Title: REV1 – DNA repair protein REV1 in Saccharomyces cerevisiae [P12689]

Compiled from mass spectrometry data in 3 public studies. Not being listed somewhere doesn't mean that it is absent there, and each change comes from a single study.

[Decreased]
- Zeocin vs untreated, in wild-type cells, in chromatin fraction of alpha-factor G1-arrested Saccharomyces cerevisiae cells: 1.3x (n=3)

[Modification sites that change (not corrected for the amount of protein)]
- S105 phosphorylation (P12689): nitrogen starvation vs exponential growth, wild type, in Saccharomyces cerevisiae wild-type cells grown in synthetic dextrose complete medium: 1.8x lower (n=6)
- S793 phosphorylation (P12689): nitrogen starvation vs exponential growth, wild type, in Saccharomyces cerevisiae wild-type cells grown in synthetic dextrose complete medium: 1.6x lower (n=6)
- S91 phosphorylation (P12689): rapamycin for 1 h vs untreated, in npr1 deletion cells, in Saccharomyces cerevisiae cells grown in synthetic dextrose complete medium: 2.2x lower (n=3)
- S91 phosphorylation (P12689): nitrogen starvation vs exponential growth, wild type, in Saccharomyces cerevisiae wild-type cells grown in synthetic dextrose complete medium: 2.3x lower (n=6)